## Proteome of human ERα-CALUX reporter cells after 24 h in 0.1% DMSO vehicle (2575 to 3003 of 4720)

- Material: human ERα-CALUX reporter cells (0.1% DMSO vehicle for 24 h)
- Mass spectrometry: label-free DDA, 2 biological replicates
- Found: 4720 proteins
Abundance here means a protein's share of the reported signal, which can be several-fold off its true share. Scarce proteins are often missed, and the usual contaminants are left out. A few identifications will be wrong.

2575. TAX1BP3 (Tax1-binding protein 3) | 17 ppm
2576. WASHC4 (WASH complex subunit 4) | 17 ppm
2577. TBCE (Tubulin-specific chaperone E) | 17 ppm
2578. HTATIP2 (Protein HTATIP2) | 17 ppm
2579. C12orf57 (Protein C10) | 16 ppm
2580. NDUFV3 (NADH dehydrogenase [ubiquinone] flavoprotein 3, mitochondrial) | 16 ppm
2581. COL16A1 (Collagen alpha-1(XVI) chain) | 16 ppm
2582. GTF3C2 (General transcription factor 3C polypeptide 2) | 16 ppm
2583. MAP3K20 (Mitogen-activated protein kinase kinase kinase 20) | 16 ppm
2584. ATP6V1H (V-type proton ATPase subunit H) | 16 ppm
2585. TMEM106B (Transmembrane protein 106B) | 16 ppm
2586. PIP4K2B (Phosphatidylinositol 5-phosphate 4-kinase type-2 beta) | 16 ppm
2587. ILVBL (2-hydroxyacyl-CoA lyase 2) | 16 ppm
2588. DTD1 (D-aminoacyl-tRNA deacylase 1) | 16 ppm
2589. DHX57 (Putative ATP-dependent RNA helicase DHX57) | 16 ppm
2590. ISOC1 (Isochorismatase domain-containing protein 1) | 16 ppm
2591. CKB (Creatine kinase B-type) | 16 ppm
2592. DHX36 (ATP-dependent DNA/RNA helicase DHX36) | 16 ppm
2593. UBE2C (Ubiquitin-conjugating enzyme E2 C) | 16 ppm
2594. POLA2 (DNA polymerase alpha subunit B) | 16 ppm
2595. DYNLRB1/DYNLRB2 (Dynein light chain roadblock-type 1) | 16 ppm
2596. VPS28 (Vacuolar protein sorting-associated protein 28 homolog) | 16 ppm
2597. DCK (Deoxycytidine kinase) | 16 ppm
2598. SLC35F2 (Solute carrier family 35 member F2) | 16 ppm
2599. ATXN3 (Ataxin-3) | 16 ppm
2600. FOXK1 (Forkhead box protein K1) | 16 ppm
2601. FIS1 (Mitochondrial fission 1 protein) | 16 ppm
2602. CIP2A (Protein CIP2A) | 16 ppm
2603. PRPF31 (U4/U6 small nuclear ribonucleoprotein Prp31) | 16 ppm
2604. CREB1 (Cyclic AMP-responsive element-binding protein 1) | 16 ppm
2605. NEGR1 (Neuronal growth regulator 1) | 16 ppm
2606. PMS2 (Mismatch repair endonuclease PMS2) | 16 ppm
2607. DERA (Deoxyribose-phosphate aldolase) | 16 ppm
2608. ACTR10 (Actin-related protein 10) | 16 ppm
2609. NCEH1 (Neutral cholesterol ester hydrolase 1) | 16 ppm
2610. TM9SF2 (Transmembrane 9 superfamily member 2) | 16 ppm
2611. FIP1L1 (Pre-mRNA 3'-end-processing factor FIP1) | 16 ppm
2612. DNAJC21 (DnaJ homolog subfamily C member 21) | 16 ppm
2613. PPP6C (Serine/threonine-protein phosphatase 6 catalytic subunit) | 16 ppm
2614. LLPH (Protein LLP homolog) | 16 ppm
2615. SURF6 (Surfeit locus protein 6) | 16 ppm
2616. GOPC (Golgi-associated PDZ and coiled-coil motif-containing protein) | 16 ppm
2617. TSG101 (Tumor susceptibility gene 101 protein) | 16 ppm
2618. HEBP1 (Heme-binding protein 1) | 16 ppm
2619. BCAT2 (Branched-chain-amino-acid aminotransferase, mitochondrial) | 16 ppm
2620. DERL2 (Derlin-2) | 16 ppm
2621. PPIC (Peptidyl-prolyl cis-trans isomerase C) | 16 ppm
2622. CMTR1 (Cap-specific mRNA (nucleoside-2'-O-)-methyltransferase 1) | 16 ppm
2623. FYTTD1 (UAP56-interacting factor) | 16 ppm
2624. PNPO (Pyridoxine-5'-phosphate oxidase) | 16 ppm
2625. PPIL4 (Peptidyl-prolyl cis-trans isomerase-like 4) | 16 ppm
2626. GCLC (Glutamate--cysteine ligase catalytic subunit) | 16 ppm
2627. THYN1 (Thymocyte nuclear protein 1) | 16 ppm
2628. PARP4 (Protein mono-ADP-ribosyltransferase PARP4) | 16 ppm
2629. RBM33 (RNA-binding protein 33) | 16 ppm
2630. SRGAP2 (SLIT-ROBO Rho GTPase-activating protein 2) | 16 ppm
2631. PRP4K (Serine/threonine-protein kinase PRP4 homolog) | 16 ppm
2632. CFDP1 (Craniofacial development protein 1) | 16 ppm
2633. COMMD4 (COMM domain-containing protein 4) | 16 ppm
2634. DSTN (Destrin) | 16 ppm
2635. TRMT5 (tRNA (guanine(37)-N(1))-methyltransferase) | 16 ppm
2636. CHD1L (Chromodomain-helicase-DNA-binding protein 1-like) | 16 ppm
2637. MTA1 (Metastasis-associated protein MTA1) | 15 ppm
2638. BPNT1 (3'(2'),5'-bisphosphate nucleotidase 1) | 15 ppm
2639. LAMTOR2 (Ragulator complex protein LAMTOR2) | 15 ppm
2640. VARS2 (Valine--tRNA ligase, mitochondrial) | 15 ppm
2641. UBXN7 (UBX domain-containing protein 7) | 15 ppm
2642. CCDC88A (Girdin) | 15 ppm
2643. INPPL1 (Phosphatidylinositol 3,4,5-trisphosphate 5-phosphatase 2) | 15 ppm
2644. CCDC93 (Coiled-coil domain-containing protein 93) | 15 ppm
2645. RAD23A (UV excision repair protein RAD23 homolog A) | 15 ppm
2646. TRIM33 (E3 ubiquitin-protein ligase TRIM33) | 15 ppm
2647. STX18 (Syntaxin-18) | 15 ppm
2648. EDC3 (Enhancer of mRNA-decapping protein 3) | 15 ppm
2649. PIKFYVE (1-phosphatidylinositol 3-phosphate 5-kinase) | 15 ppm
2650. NF2 (Merlin) | 15 ppm
2651. DHCR7 (7-dehydrocholesterol reductase) | 15 ppm, found in 1 of 2
2652. ARFGEF1 (Brefeldin A-inhibited guanine nucleotide-exchange protein 1) | 15 ppm
2653. REXO4 (RNA exonuclease 4) | 15 ppm
2654. ARL6IP4 (ADP-ribosylation factor-like protein 6-interacting protein 4) | 15 ppm
2655. PXN (Paxillin) | 15 ppm
2656. RGPD3 (RanBP2-like and GRIP domain-containing protein 3) | 15 ppm
2657. GAA (Lysosomal alpha-glucosidase) | 15 ppm
2658. ZCCHC8 (Zinc finger CCHC domain-containing protein 8) | 15 ppm
2659. UBA5 (Ubiquitin-like modifier-activating enzyme 5) | 15 ppm
2660. PLPBP (Pyridoxal phosphate homeostasis protein) | 15 ppm
2661. STX4 (Syntaxin-4) | 15 ppm
2662. FDX1 (Adrenodoxin, mitochondrial) | 15 ppm
2663. CCNT1 (Cyclin-T1) | 15 ppm
2664. TMTC3 (Protein O-mannosyl-transferase TMTC3) | 15 ppm
2665. RNASEH2A (Ribonuclease H2 subunit A) | 15 ppm
2666. NAGA (Alpha-N-acetylgalactosaminidase) | 15 ppm
2667. VAC14 (Protein VAC14 homolog) | 15 ppm
2668. PI4K2A (Phosphatidylinositol 4-kinase type 2-alpha) | 15 ppm
2669. SDAD1 (Protein SDA1 homolog) | 15 ppm
2670. PUM1 (Pumilio homolog 1) | 15 ppm
2671. BICD1 (Protein bicaudal D homolog 1) | 15 ppm
2672. COMMD1 (COMM domain-containing protein 1) | 15 ppm
2673. ANKS1A (Ankyrin repeat and SAM domain-containing protein 1A) | 15 ppm
2674. MRPL43 (Large ribosomal subunit protein mL43) | 15 ppm
2675. MRPL47 (Large ribosomal subunit protein uL29m) | 15 ppm
2676. UBQLN4 (Ubiquilin-4) | 15 ppm
2677. KLC4 (Kinesin light chain 4) | 15 ppm
2678. TUBGCP2 (Gamma-tubulin complex component 2) | 15 ppm
2679. ALG5 (Dolichyl-phosphate beta-glucosyltransferase) | 15 ppm
2680. ARID1B (AT-rich interactive domain-containing protein 1B) | 15 ppm
2681. MRPL55 (Large ribosomal subunit protein mL55) | 15 ppm
2682. RRP15 (RRP15-like protein) | 15 ppm
2683. MAEA (E3 ubiquitin-protein transferase MAEA) | 15 ppm, found in 1 of 2
2684. RTF1 (RNA polymerase-associated protein RTF1 homolog) | 15 ppm
2685. NUP58 (Nucleoporin p58/p45) | 15 ppm
2686. EMG1 (Ribosomal RNA small subunit methyltransferase NEP1) | 15 ppm
2687. BNIP1 (Vesicle transport protein SEC20) | 15 ppm
2688. GTF3C5 (General transcription factor 3C polypeptide 5) | 15 ppm
2689. TM9SF4 (Transmembrane 9 superfamily member 4) | 15 ppm
2690. CLCC1 (Chloride channel CLIC-like protein 1) | 15 ppm
2691. SF3B6 (Splicing factor 3B subunit 6) | 15 ppm
2692. MCMBP (Mini-chromosome maintenance complex-binding protein) | 15 ppm
2693. SYNE1 (Nesprin-1) | 15 ppm
2694. OSBPL9 (Oxysterol-binding protein-related protein 9) | 15 ppm
2695. TENM3 (Teneurin-3) | 15 ppm
2696. TLK1 (Serine/threonine-protein kinase tousled-like 1) | 15 ppm
2697. MTOR (Serine/threonine-protein kinase mTOR) | 15 ppm
2698. UBXN4 (UBX domain-containing protein 4) | 15 ppm
2699. GLRX5 (Glutaredoxin-related protein 5, mitochondrial) | 15 ppm
2700. KIF21A (Kinesin-like protein KIF21A) | 15 ppm
2701. ATXN10 (Ataxin-10) | 15 ppm
2702. TACO1 (Translational activator of cytochrome c oxidase 1) | 15 ppm
2703. LRWD1 (Leucine-rich repeat and WD repeat-containing protein 1) | 15 ppm
2704. HECTD1 (E3 ubiquitin-protein ligase HECTD1) | 15 ppm
2705. DDX51 (ATP-dependent RNA helicase DDX51) | 15 ppm
2706. ZMYND8 (MYND-type zinc finger-containing chromatin reader ZMYND8) | 14 ppm
2707. AMPH (Amphiphysin) | 14 ppm
2708. HEXB (Beta-hexosaminidase subunit beta) | 14 ppm
2709. NCAPD3 (Condensin-2 complex subunit D3) | 14 ppm
2710. MSI2 (RNA-binding protein Musashi homolog 2) | 14 ppm
2711. SYAP1 (Synapse-associated protein 1) | 14 ppm
2712. RELA (Transcription factor p65) | 14 ppm
2713. PALM (Paralemmin-1) | 14 ppm
2714. RPP30 (Ribonuclease P protein subunit p30) | 14 ppm
2715. SLC39A7 (Zinc transporter SLC39A7) | 14 ppm
2716. MRPS15 (Small ribosomal subunit protein uS15m) | 14 ppm
2717. FAM241A (Uncharacterized protein FAM241A) | 14 ppm
2718. PDCL3 (Phosducin-like protein 3) | 14 ppm
2719. ELMO2 (Engulfment and cell motility protein 2) | 14 ppm
2720. FNDC3A (Fibronectin type-III domain-containing protein 3A) | 14 ppm
2721. ADI1 (Acireductone dioxygenase) | 14 ppm
2722. GAPVD1 (GTPase-activating protein and VPS9 domain-containing protein 1) | 14 ppm
2723. PARVG (Gamma-parvin) | 14 ppm
2724. DCP1B (mRNA-decapping enzyme 1B) | 14 ppm
2725. PTP4A2 (Protein tyrosine phosphatase type IVA 2) | 14 ppm
2726. RACGAP1 (Rac GTPase-activating protein 1) | 14 ppm
2727. MTPAP (Poly(A) RNA polymerase, mitochondrial) | 14 ppm
2728. TUBGCP3 (Gamma-tubulin complex component 3) | 14 ppm
2729. FAM20B (Glycosaminoglycan xylosylkinase) | 14 ppm
2730. TRIM56 (E3 ubiquitin-protein ligase TRIM56) | 14 ppm
2731. SPEN (Msx2-interacting protein) | 14 ppm
2732. APPL1 (DCC-interacting protein 13-alpha) | 14 ppm
2733. MPZL1 (Myelin protein zero-like protein 1) | 14 ppm
2734. NDRG3 (Protein NDRG3) | 14 ppm
2735. UPP1 (Uridine phosphorylase 1) | 14 ppm
2736. RBM22 (Pre-mRNA-splicing factor RBM22) | 14 ppm
2737. RFX5 (DNA-binding protein RFX5) | 14 ppm
2738. RBMS2 (RNA-binding motif, single-stranded-interacting protein 2) | 14 ppm
2739. RNF5 (E3 ubiquitin-protein ligase RNF5) | 14 ppm
2740. PEAK1 (Inactive tyrosine-protein kinase PEAK1) | 14 ppm
2741. LYPLA1 (Acyl-protein thioesterase 1) | 14 ppm
2742. PSMF1 (Proteasome inhibitor PI31 subunit) | 14 ppm
2743. USP48 (Ubiquitin carboxyl-terminal hydrolase 48) | 14 ppm
2744. PCLAF (PCNA-associated factor) | 14 ppm
2745. TNPO3 (Transportin-3) | 14 ppm
2746. MRPS25 (Small ribosomal subunit protein mS25) | 14 ppm
2747. NFYA (Nuclear transcription factor Y subunit alpha) | 14 ppm
2748. MAN1B1 (Endoplasmic reticulum mannosyl-oligosaccharide 1,2-alpha-mannosidase) | 14 ppm
2749. STXBP3 (Syntaxin-binding protein 3) | 14 ppm
2750. GCC2 (GRIP and coiled-coil domain-containing protein 2) | 14 ppm
2751. DBT (Lipoamide acyltransferase component of branched-chain alpha-keto acid dehydrogenase complex, mitochondrial) | 14 ppm
2752. B4GALT1 (Beta-1,4-galactosyltransferase 1) | 14 ppm
2753. SUPV3L1 (ATP-dependent RNA helicase SUPV3L1, mitochondrial) | 14 ppm
2754. NDUFB6 (NADH dehydrogenase [ubiquinone] 1 beta subcomplex subunit 6) | 14 ppm
2755. WDR74 (WD repeat-containing protein 74) | 14 ppm
2756. NHSL3 (NHS-like protein 3) | 14 ppm
2757. SNCG (Gamma-synuclein) | 14 ppm
2758. DMAP1 (DNA methyltransferase 1-associated protein 1) | 14 ppm
2759. CTNNAL1 (Alpha-catulin) | 14 ppm
2760. EXOC2 (Exocyst complex component 2) | 14 ppm
2761. MRPS14 (Small ribosomal subunit protein uS14m) | 14 ppm
2762. STRBP (Spermatid perinuclear RNA-binding protein) | 14 ppm
2763. TRAPPC3 (Trafficking protein particle complex subunit 3) | 14 ppm
2764. RNF2 (E3 ubiquitin-protein ligase RING2) | 14 ppm
2765. ENO3 (Beta-enolase) | 14 ppm
2766. MAIP1 (m-AAA protease-interacting protein 1, mitochondrial) | 14 ppm
2767. RIOX2 (Ribosomal oxygenase 2) | 14 ppm
2768. SDC1 (Syndecan-1) | 14 ppm
2769. RNF213 (E3 ubiquitin-protein ligase RNF213) | 14 ppm
2770. MVK (Mevalonate kinase) | 14 ppm
2771. SMG9 (Nonsense-mediated mRNA decay factor SMG9) | 14 ppm
2772. SPAG1 (Sperm-associated antigen 1) | 14 ppm
2773. COASY (Bifunctional coenzyme A synthase) | 14 ppm
2774. BIN1 (Myc box-dependent-interacting protein 1) | 13 ppm
2775. COPG2 (Coatomer subunit gamma-2) | 13 ppm
2776. ERLEC1 (Endoplasmic reticulum lectin 1) | 13 ppm
2777. DTNB (Dystrobrevin beta) | 13 ppm
2778. AKT1S1 (Proline-rich AKT1 substrate 1) | 13 ppm
2779. KIAA1671 (Uncharacterized protein KIAA1671) | 13 ppm
2780. RASAL2 (Ras GTPase-activating protein nGAP) | 13 ppm
2781. PTPN14 (Tyrosine-protein phosphatase non-receptor type 14) | 13 ppm
2782. LACTB2 (Endoribonuclease LACTB2) | 13 ppm
2783. ATP6V1G1/ATP6V1G2 (V-type proton ATPase subunit G 1) | 13 ppm
2784. ASPSCR1 (Tether containing UBX domain for GLUT4) | 13 ppm
2785. BOLA3 (BolA-like protein 3) | 13 ppm
2786. GINS4 (DNA replication complex GINS protein SLD5) | 13 ppm
2787. CMAS (N-acylneuraminate cytidylyltransferase) | 13 ppm
2788. CDC27 (Cell division cycle protein 27 homolog) | 13 ppm
2789. ORMDL1 (ORM1-like protein 1) | 13 ppm
2790. ABI2 (Abl interactor 2) | 13 ppm
2791. ZC3HAV1L (Zinc finger CCCH-type antiviral protein 1-like) | 13 ppm
2792. TBC1D4 (TBC1 domain family member 4) | 13 ppm
2793. POLR1E (DNA-directed RNA polymerase I subunit RPA49) | 13 ppm
2794. MYO18A (Unconventional myosin-XVIIIa) | 13 ppm
2795. EHBP1 (EH domain-binding protein 1) | 13 ppm
2796. CNN2 (Calponin-2) | 13 ppm
2797. SNTB2 (Beta-2-syntrophin) | 13 ppm
2798. MAPK3 (Mitogen-activated protein kinase 3) | 13 ppm
2799. RBL1 (Retinoblastoma-like protein 1) | 13 ppm
2800. OTUD6B (Deubiquitinase OTUD6B) | 13 ppm
2801. EPDR1 (Mammalian ependymin-related protein 1) | 13 ppm
2802. TMUB2 (Transmembrane and ubiquitin-like domain-containing protein 2) | 13 ppm
2803. UBL4A (Ubiquitin-like protein 4A) | 13 ppm
2804. ABCB7 (Iron-sulfur clusters transporter ABCB7, mitochondrial) | 13 ppm
2805. EXOC5 (Exocyst complex component 5) | 13 ppm
2806. PXDN (Peroxidasin homolog) | 13 ppm
2807. PIK3C3 (Phosphatidylinositol 3-kinase catalytic subunit type 3) | 13 ppm
2808. GUSB (Beta-glucuronidase) | 13 ppm
2809. SLC30A7 (Zinc transporter 7) | 13 ppm
2810. POGLUT3 (Protein O-glucosyltransferase 3) | 13 ppm
2811. CNPY4 (Protein canopy homolog 4) | 13 ppm
2812. LOX (Protein-lysine 6-oxidase) | 13 ppm
2813. TRRAP (Transformation/transcription domain-associated protein) | 13 ppm
2814. TIMM29 (Mitochondrial import inner membrane translocase subunit Tim29) | 13 ppm
2815. ARIH1 (E3 ubiquitin-protein ligase ARIH1) | 13 ppm
2816. SH3GLB2 (Endophilin-B2) | 13 ppm
2817. RPL26L1 (Ribosomal protein uL24-like) | 13 ppm
2818. ARMCX3 (Armadillo repeat-containing X-linked protein 3) | 13 ppm
2819. COPS9 (COP9 signalosome complex subunit 9) | 13 ppm
2820. ZFPL1 (Zinc finger protein-like 1) | 13 ppm
2821. MIX23 (Protein MIX23) | 13 ppm
2822. NOA1 (Nitric oxide-associated protein 1) | 13 ppm
2823. STK10 (Serine/threonine-protein kinase 10) | 13 ppm
2824. MAN2B1 (Lysosomal alpha-mannosidase) | 13 ppm
2825. L2HGDH (L-2-hydroxyglutarate dehydrogenase, mitochondrial) | 13 ppm
2826. TRMT1L (tRNA (guanine(27)-N(2))-dimethyltransferase) | 13 ppm
2827. HEATR5B (HEAT repeat-containing protein 5B) | 13 ppm
2828. FTL (Ferritin light chain) | 13 ppm, found in 1 of 2
2829. KNTC1 (Kinetochore-associated protein 1) | 13 ppm
2830. BET1 (BET1 homolog) | 13 ppm
2831. MAK16 (Protein MAK16 homolog) | 13 ppm
2832. RPS19BP1 (Active regulator of SIRT1) | 13 ppm
2833. GPT2 (Alanine aminotransferase 2) | 13 ppm
2834. SREK1 (Splicing regulatory glutamine/lysine-rich protein 1) | 13 ppm
2835. PIGK (GPI-anchor transamidase) | 13 ppm
2836. TRIP13 (Pachytene checkpoint protein 2 homolog) | 13 ppm
2837. CTNNA2 (Catenin alpha-2) | 13 ppm
2838. PIGT (GPI-anchor transamidase component PIGT) | 13 ppm
2839. FRMD6 (FERM domain-containing protein 6) | 13 ppm
2840. HAPLN1 (Hyaluronan and proteoglycan link protein 1) | 13 ppm
2841. CDK11A/CDK11B (Cyclin-dependent kinase 11A) | 13 ppm
2842. CTSC (Dipeptidyl peptidase 1) | 13 ppm
2843. SNX3 (Sorting nexin-3) | 13 ppm
2844. CASP7 (Caspase-7) | 13 ppm
2845. RPIA (Ribose-5-phosphate isomerase) | 13 ppm
2846. POLR2J3/POLR2J2/POLR2J (DNA-directed RNA polymerase II subunit RPB11-b2) | 13 ppm
2847. PPP1R2/PPP1R2B (Protein phosphatase inhibitor 2) | 13 ppm
2848. SIGMAR1 (Sigma non-opioid intracellular receptor 1) | 13 ppm
2849. ERGIC2 (Endoplasmic reticulum-Golgi intermediate compartment protein 2) | 13 ppm
2850. MAN2A1 (Alpha-mannosidase 2) | 13 ppm
2851. BCL7C (B-cell CLL/lymphoma 7 protein family member C) | 13 ppm
2852. LYRM7 (Complex III assembly factor LYRM7) | 13 ppm
2853. TOR1A (Torsin-1A) | 13 ppm
2854. TOMM6 (Mitochondrial import receptor subunit TOM6 homolog) | 12 ppm
2855. NBN (Nibrin) | 12 ppm
2856. MRPL32 (Large ribosomal subunit protein bL32m) | 12 ppm
2857. CPSF4 (Cleavage and polyadenylation specificity factor subunit 4) | 12 ppm
2858. MRTFB (Myocardin-related transcription factor B) | 12 ppm
2859. PPP4R3A (Serine/threonine-protein phosphatase 4 regulatory subunit 3A) | 12 ppm
2860. MLH1 (DNA mismatch repair protein Mlh1) | 12 ppm
2861. WDR44 (WD repeat-containing protein 44) | 12 ppm
2862. THY1 (Thy-1 membrane glycoprotein) | 12 ppm
2863. SELENOS (Selenoprotein S) | 12 ppm
2864. LSM4 (U6 snRNA-associated Sm-like protein LSm4) | 12 ppm
2865. BNIP3L (BCL2/adenovirus E1B 19 kDa protein-interacting protein 3-like) | 12 ppm
2866. STAM (Signal transducing adapter molecule 1) | 12 ppm
2867. BRD7 (Bromodomain-containing protein 7) | 12 ppm
2868. GTF2E1 (General transcription factor IIE subunit 1) | 12 ppm
2869. KDM2A (Lysine-specific demethylase 2A) | 12 ppm
2870. PITPNA (Phosphatidylinositol transfer protein alpha isoform) | 12 ppm
2871. TOX4/TOX/TOX3 (TOX high mobility group box family member 4) | 12 ppm
2872. DDX52 (Probable ATP-dependent RNA helicase DDX52) | 12 ppm
2873. ARHGEF17 (Rho guanine nucleotide exchange factor 17) | 12 ppm
2874. CCDC137 (Coiled-coil domain-containing protein 137) | 12 ppm
2875. GMPPA (Mannose-1-phosphate guanylyltransferase regulatory subunit alpha) | 12 ppm
2876. AP1S1 (AP-1 complex subunit sigma-1A) | 12 ppm
2877. COPS7B (COP9 signalosome complex subunit 7b) | 12 ppm
2878. GTPBP1 (GTP-binding protein 1) | 12 ppm
2879. NT5C (5'(3')-deoxyribonucleotidase, cytosolic type) | 12 ppm
2880. NKRF (NF-kappa-B-repressing factor) | 12 ppm, found in 1 of 2
2881. HSPA14 (Heat shock 70 kDa protein 14) | 12 ppm
2882. DDX49 (Probable ATP-dependent RNA helicase DDX49) | 12 ppm
2883. EBP (3-beta-hydroxysteroid-Delta(8),Delta(7)-isomerase) | 12 ppm
2884. OSGEP (tRNA N6-adenosine threonylcarbamoyltransferase) | 12 ppm
2885. ZFYVE19 (Abscission/NoCut checkpoint regulator) | 12 ppm
2886. KMT2A (Histone-lysine N-methyltransferase 2A) | 12 ppm
2887. ITGB5 (Integrin beta-5) | 12 ppm
2888. SMG8 (Nonsense-mediated mRNA decay factor SMG8) | 12 ppm
2889. NHERF2 (Na(+)/H(+) exchange regulatory cofactor NHE-RF2) | 12 ppm
2890. BLTP3A (Bridge-like lipid transfer protein family member 3A) | 12 ppm
2891. MYO19 (Unconventional myosin-XIX) | 12 ppm
2892. RAB5B (Ras-related protein Rab-5B) | 12 ppm
2893. CDC40 (Pre-mRNA-processing factor 17) | 12 ppm
2894. BOD1L1 (Biorientation of chromosomes in cell division protein 1-like 1) | 12 ppm
2895. ARF5 (ADP-ribosylation factor 5) | 12 ppm
2896. PIN4 (Peptidyl-prolyl cis-trans isomerase NIMA-interacting 4) | 12 ppm
2897. MFF (Mitochondrial fission factor) | 12 ppm
2898. CDC42EP1 (Cdc42 effector protein 1) | 12 ppm
2899. UBR7 (Putative E3 ubiquitin-protein ligase UBR7) | 12 ppm
2900. ARMCX2 (Armadillo repeat-containing X-linked protein 2) | 12 ppm
2901. GPN1 (GPN-loop GTPase 1) | 12 ppm
2902. ACOX3 (Peroxisomal acyl-coenzyme A oxidase 3) | 12 ppm
2903. TMEM97 (Sigma intracellular receptor 2) | 12 ppm
2904. COMMD9 (COMM domain-containing protein 9) | 12 ppm
2905. ZPR1 (Zinc finger protein ZPR1) | 12 ppm
2906. GEMIN2 (Gem-associated protein 2) | 12 ppm
2907. PREPL (Prolyl endopeptidase-like) | 12 ppm
2908. SCYL2 (SCY1-like protein 2) | 12 ppm
2909. SNX5 (Sorting nexin-5) | 12 ppm
2910. COIL (Coilin) | 12 ppm
2911. SNF8 (Vacuolar-sorting protein SNF8) | 12 ppm
2912. GGA3 (ADP-ribosylation factor-binding protein GGA3) | 12 ppm
2913. AP2A2 (AP-2 complex subunit alpha-2) | 12 ppm
2914. ANTXR1 (Anthrax toxin receptor 1) | 12 ppm
2915. NHP2 (H/ACA ribonucleoprotein complex subunit 2) | 12 ppm
2916. OCIAD2 (OCIA domain-containing protein 2) | 12 ppm
2917. TMED5 (Transmembrane emp24 domain-containing protein 5) | 12 ppm
2918. CKAP2 (Cytoskeleton-associated protein 2) | 12 ppm
2919. LCLAT1 (Lysocardiolipin acyltransferase 1) | 12 ppm
2920. REPS1 (RalBP1-associated Eps domain-containing protein 1) | 12 ppm
2921. MTR (Methionine synthase) | 12 ppm
2922. MAGEA1 (Melanoma-associated antigen 1) | 12 ppm
2923. MRPL2 (Large ribosomal subunit protein uL2m) | 12 ppm
2924. NFAT5 (Nuclear factor of activated T-cells 5) | 12 ppm
2925. DR1 (Protein Dr1) | 12 ppm
2926. MICALL2 (MICAL-like protein 2) | 12 ppm
2927. PHAX (Phosphorylated adapter RNA export protein) | 12 ppm
2928. STX8 (Syntaxin-8) | 12 ppm
2929. USP3 (Ubiquitin carboxyl-terminal hydrolase 3) | 12 ppm
2930. PRORP (Mitochondrial ribonuclease P catalytic subunit) | 11 ppm
2931. BRD4 (Bromodomain-containing protein 4) | 11 ppm
2932. CAB39 (Calcium-binding protein 39) | 11 ppm
2933. TRIR (Telomerase RNA component interacting RNase) | 11 ppm
2934. UBE2R2 (Ubiquitin-conjugating enzyme E2 R2) | 11 ppm
2935. GTF2H1 (General transcription factor IIH subunit 1) | 11 ppm
2936. PEX16 (Peroxisomal membrane protein PEX16) | 11 ppm
2937. KIF1B (Kinesin-like protein KIF1B) | 11 ppm
2938. LRRFIP2 (Leucine-rich repeat flightless-interacting protein 2) | 11 ppm
2939. EPN1 (Epsin-1) | 11 ppm
2940. MICAL2 ([F-actin]-monooxygenase MICAL2) | 11 ppm
2941. SNX27 (Sorting nexin-27) | 11 ppm
2942. ORC4 (Origin recognition complex subunit 4) | 11 ppm
2943. ERCC6L (DNA excision repair protein ERCC-6-like) | 11 ppm
2944. RAP2C (Ras-related protein Rap-2c) | 11 ppm
2945. ACTR8 (Actin-related protein 8) | 11 ppm
2946. TBK1 (Serine/threonine-protein kinase TBK1) | 11 ppm
2947. UBE2Z (Ubiquitin-conjugating enzyme E2 Z) | 11 ppm
2948. TEAD3 (Transcriptional enhancer factor TEF-5) | 11 ppm
2949. BIRC6 (Dual E2 ubiquitin-conjugating enzyme/E3 ubiquitin-protein ligase BIRC6) | 11 ppm
2950. SHC1 (SHC-transforming protein 1) | 11 ppm
2951. FOSL2 (Fos-related antigen 2) | 11 ppm
2952. SLC5A6 (Sodium-dependent multivitamin transporter) | 11 ppm
2953. SRFBP1 (Serum response factor-binding protein 1) | 11 ppm
2954. SORT1 (Sortilin) | 11 ppm
2955. PML (Protein PML) | 11 ppm
2956. ARHGAP31 (Rho GTPase-activating protein 31) | 11 ppm
2957. GINS1 (DNA replication complex GINS protein PSF1) | 11 ppm
2958. PLS1 (Plastin-1) | 11 ppm
2959. MXRA8 (Matrix remodeling-associated protein 8) | 11 ppm
2960. GABPA (GA-binding protein alpha chain) | 11 ppm
2961. MRPS21 (Small ribosomal subunit protein bS21m) | 11 ppm
2962. MRPL38 (Large ribosomal subunit protein mL38) | 11 ppm
2963. MRPS10 (Small ribosomal subunit protein uS10m) | 11 ppm
2964. SMPDL3B (Acid sphingomyelinase-like phosphodiesterase 3b) | 11 ppm
2965. SKIC2 (Superkiller complex protein 2) | 11 ppm
2966. FNBP4 (Formin-binding protein 4) | 11 ppm
2967. AP3S1 (AP-3 complex subunit sigma-1) | 11 ppm
2968. METTL3 (N(6)-adenosine-methyltransferase catalytic subunit METTL3) | 11 ppm
2969. GMPPB (Mannose-1-phosphate guanylyltransferase catalytic subunit beta) | 11 ppm
2970. NEPRO (Nucleolus and neural progenitor protein) | 11 ppm
2971. ZNF609 (Zinc finger protein 609) | 11 ppm
2972. ABCF3 (ATP-binding cassette sub-family F member 3) | 11 ppm
2973. TBC1D10B (TBC1 domain family member 10B) | 11 ppm
2974. CPD (Carboxypeptidase D) | 11 ppm
2975. ERAP1 (Endoplasmic reticulum aminopeptidase 1) | 11 ppm
2976. TENM2 (Teneurin-2) | 11 ppm
2977. SEPTIN5 (Septin-5) | 11 ppm
2978. SELENOF (Selenoprotein F) | 11 ppm
2979. WDR48 (WD repeat-containing protein 48) | 11 ppm
2980. NCBP2 (Nuclear cap-binding protein subunit 2) | 11 ppm
2981. NDUFS8 (NADH dehydrogenase [ubiquinone] iron-sulfur protein 8, mitochondrial) | 11 ppm
2982. GTF3C3 (General transcription factor 3C polypeptide 3) | 11 ppm
2983. OSTF1 (Osteoclast-stimulating factor 1) | 11 ppm
2984. THOC1 (THO complex subunit 1) | 11 ppm
2985. PRKCI (Protein kinase C iota type) | 11 ppm
2986. BPNT2 (Golgi-resident adenosine 3',5'-bisphosphate 3'-phosphatase) | 11 ppm
2987. NOP53 (Ribosome biogenesis protein NOP53) | 11 ppm
2988. FBXO22 (F-box only protein 22) | 11 ppm
2989. ERF (ETS domain-containing transcription factor ERF) | 11 ppm
2990. APOOL (MICOS complex subunit MIC27) | 11 ppm
2991. UBXN1 (UBX domain-containing protein 1) | 11 ppm
2992. IFITM3 (Interferon-induced transmembrane protein 3) | 11 ppm
2993. MRPS26 (Small ribosomal subunit protein mS26) | 11 ppm
2994. EXOSC4 (Exosome complex component RRP41) | 11 ppm
2995. UBXN6 (UBX domain-containing protein 6) | 11 ppm
2996. SEC24B (Protein transport protein Sec24B) | 11 ppm
2997. PRKD2 (Serine/threonine-protein kinase D2) | 11 ppm
2998. TIMM10 (Mitochondrial import inner membrane translocase subunit Tim10) | 11 ppm
2999. NEFL (Neurofilament light polypeptide) | 11 ppm
3000. ARFGAP3 (ADP-ribosylation factor GTPase-activating protein 3) | 11 ppm
3001. ABRAXAS2 (BRISC complex subunit Abraxas 2) | 11 ppm
3002. KANK2 (KN motif and ankyrin repeat domain-containing protein 2) | 11 ppm
3003. DCAF6 (DDB1- and CUL4-associated factor 6) | 11 ppm